**Homo sapiens SAMD11 (Sterile alpha motif domain-containing protein 11)**

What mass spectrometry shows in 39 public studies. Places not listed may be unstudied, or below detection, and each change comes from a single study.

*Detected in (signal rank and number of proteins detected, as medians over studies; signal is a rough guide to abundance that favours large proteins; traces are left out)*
* NCI-H2030 cells	#1900 of 6200 (1 study)
* D283 Med cells	#4100 of 9600 (1 study)
* SaOS-2 cells	#3600 of 7000 (1 study)
* cervical squamous cell carcinoma cells	#3700 of 6300 (1 study)
* LM3 cells	#3500 of 5300 (1 study)
* Merkel cell carcinoma xenograft tumor (Homo sapiens with Mus musculus)	#5100 of 11000 (1 study)
* HEK293T cells	#4400 of 7600 (3 studies, 3800 to 6400)
* Flp-In T-REx 293 cells	#5000 of 8300 (1 study)
* pancreatic islets	#4700 of 6900 (1 study)
* A-498 cells	#5100 of 7400 (1 study)
* HEK293 cells	#5900 of 9800 (2 studies, 5100 to 6600)

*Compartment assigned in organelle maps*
* nucleus	NCI-H1975 cells, Flp-In 293 cells

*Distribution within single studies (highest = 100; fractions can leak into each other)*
* bone cancer cell lines 100, prostate cancer cell lines 9, autonomic ganglia cancer cell lines 8, soft tissue cancer cell lines 5
* LCC2 cells 100, MCF7 cells 68, HCC70 cells 45, SK-BR-3 cells 30, down to HCC1937 cells 23
* MDA-MB-453 cells 100, SUM185PE cells 42, BT-549 cells 41, HCC1599 cells 30, down to MDA-MB-231 cells 23

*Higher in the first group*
* DZNep vs vehicle, SARS-CoV-2 infected, in human A549-ACE2 cells: 2-fold (n=4)
* doxycycline-induced EWSR1-FLI1 knockdown vs untreated, in human CHLA-10 Ewing sarcoma cells with doxycycline-inducible EWSR1-FLI1 shRNA: 1.6-fold (n=3)
* embryoid body differentiation vs undifferentiated stem cells, in embryoid bodies differentiated from human H9 embryonic stem cells vs human H9 embryonic stem cells: 3-fold (n=3)
* doxycycline-induced EWSR1-FLI1 knockdown vs untreated, in human EW-7 Ewing sarcoma cells with doxycycline-inducible EWSR1-FLI1 shRNA: 1.6-fold (n=3)
* gefitinib-resistant HCC827/GR vs parental HCC827, in human HCC827 lung adenocarcinoma cells: quantified only in GR resistant (n=3)
* E326K GCase overexpression vs empty vector, in human Flp-In T-REx HEK293 cells inducibly expressing V5-FLAG-tagged GCase or empty vector: 1.8-fold (n=2)
* chronic heat stress 39 °C for 1 day vs 37 °C, wild type, in human HEK293T cells: 2.1-fold (n=3)
* chronic heat stress 39 °C for 4 days vs 37 °C, wild type, in human HEK293T cells: 2.5-fold (n=3)
* chronic heat stress 39 °C for 4 days vs 37 °C, Hsp90α knockout, in human HEK293T cells: 2-fold (n=3)
* chronic heat stress 39 °C for 4 days vs 37 °C, Hsp90β knockout, in human HEK293T cells: 2.5-fold (n=3)
* MG132 vs DMSO in cysteine-free medium, in human HEK293T cells: 2.3-fold (n=4)
* 8 uM Bortezomib (4 h) vs untreated, proliferative cells, in human IMR90 lung fibroblasts: 1.6-fold (n=4)
* day 7 of neuronal induction vs undifferentiated iPSCs, in human iPSC-derived cells carrying doxycycline-inducible NGN2, cultured feeder-free: quantified only in Day 7 neurons (n=3)
* day 7 of differentiation vs day 0 iPSCs, in human Ff-I01 iPSCs differentiated into hepatocyte-like cells in 2D culture: 17-fold (n=3)
* day 9 of differentiation vs day 0 iPSCs, in human Ff-I01 iPSCs differentiated into hepatocyte-like cells in 2D culture: 21-fold (n=3)
* day 11 of differentiation vs day 0 iPSCs, in human Ff-I01 iPSCs differentiated into hepatocyte-like cells in 2D culture: 3.3-fold (n=3)
* IFN-γ (48 h) vs no IFN-γ, both with negative control siRNA, in human NCI-H1944 lung adenocarcinoma cells: 1.5-fold (n=3)
* IFN-γ (48 h) vs no IFN-γ, both with PTP4A1 siRNA, in human NCI-H1944 lung adenocarcinoma cells: 1.4-fold (n=3)
* RMC-7977 (24 h) vs DMSO, in human PANC-1 pancreatic cancer cells: 4.3-fold (n=3)
* doxycycline-induced EWSR1-FLI1 knockdown vs untreated, in human POE Ewing sarcoma cells with doxycycline-inducible EWSR1-FLI1 shRNA: 2.8-fold (n=3)

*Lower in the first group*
* bleomycin (60 ug/mL, 72 h) vs DMSO control, in human A549 lung adenocarcinoma cells: quantified only in DMSO control (n=5)
* A. baumannii outer membrane vesicles (100 μg/ml, 3 h) vs PBS, in human A549 lung epithelial cells: 1.6-fold (n=5)
* KRAS G13D vs wild-type KRAS expression, in human HEK293 Flp-In T-REx cells with tetracycline-induced KRAS-APEX2 fusion: 1.7-fold (n=3)
* hypoxia (1% O2, 1 week) vs normoxia (21% O2), in human HEK293 wild-type cells: quantified only in Normoxia (n=3)
* MLN4924 vs DMSO in cysteine-free medium, in human HEK293T cells: 1.9-fold (n=4)
* DMAG-17 (3 days) vs untreated, in proliferative early-passage human IMR90 lung fibroblasts: quantified only in untreated (n=3)
* serum starvation (0.01% FBS, 1 day) vs complete medium, in proliferative early-passage human IMR90 lung fibroblasts: quantified only in untreated (n=3)
* replicative senescent vs proliferative cells, in human IMR90 lung fibroblasts: quantified only in Proliferative (n=4)
* replicative senescence vs proliferative, both treated with 8 uM Bortezomib for 4 h, in human IMR90 lung fibroblasts: 2.4-fold (n=4)
* day 60 vs day 5 of maturation, wild type, in human iPSC-derived cardiomyocytes: quantified only in WT day 5 (n=3)
* tamoxifen-resistant (TAMR) vs parental, both serum-starved and unstimulated, in human MCF7 breast cancer cells: 2.3-fold (n=3)
* FT671 vs DMSO, undifferentiated, in human SH-SY5Y neuroblastoma cells: 2.3-fold (n=3)

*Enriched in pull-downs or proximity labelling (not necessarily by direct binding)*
* wild-type GCase pull-down vs empty vector control, in anti-FLAG pull-downs from human Flp-In T-REx HEK293 cells inducibly expressing V5-FLAG-tagged GCase or empty vector: 3.4-fold (n=2)
* E326K GCase pull-down vs empty vector control, in anti-FLAG pull-downs from human Flp-In T-REx HEK293 cells inducibly expressing V5-FLAG-tagged GCase or empty vector: 4.8-fold (n=2)
* L444P GCase pull-down vs empty vector control, in anti-FLAG pull-downs from human Flp-In T-REx HEK293 cells inducibly expressing V5-FLAG-tagged GCase or empty vector: 3.9-fold (n=2)
* EZH2 ProtA-TurboID vs IgG control, after DMSO, in human NCI-H69 small cell lung cancer cells: 3.3-fold (n=3)

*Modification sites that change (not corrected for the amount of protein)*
* S418 phosphorylation (Q96NU1): 10% serum (10 min) vs untreated, in human BT-474 cells: 5.8-fold higher (n=4)
* S640 phosphorylation (Q96NU1): 10% serum (10 min) vs untreated, in human HaCaT cells: 2.1-fold higher (n=4)
* S640 phosphorylation (Q96NU1): 10% serum (10 min) vs untreated, in human ML-1 cells: 1.5-fold higher (n=4)
* S659 phosphorylation (Q96NU1): 10% serum (10 min) vs untreated, in human ML-1 cells: 2.9-fold lower (n=4)
* T422 phosphorylation (Q96NU1): 10% serum (10 min) vs untreated, in human ML-1 cells: 1.7-fold lower (n=4)